## CHLRE_17g703700v5 – Succinate--CoA ligase [ADP-forming] subunit beta, mitochondrial in Chlamydomonas reinhardtii

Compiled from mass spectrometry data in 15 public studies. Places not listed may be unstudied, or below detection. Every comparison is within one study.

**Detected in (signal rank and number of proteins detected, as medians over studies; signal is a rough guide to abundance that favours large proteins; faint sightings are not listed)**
cultured cells	rank 430 of 2600 (13 studies, middle half 320 to 440)

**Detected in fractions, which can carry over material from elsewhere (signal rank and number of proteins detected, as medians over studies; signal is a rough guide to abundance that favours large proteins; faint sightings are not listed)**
cultured cells, thylakoid membranes	rank 220 of 1300 (1 study)
cultured cells, thylakoids	rank 590 of 2200 (1 study)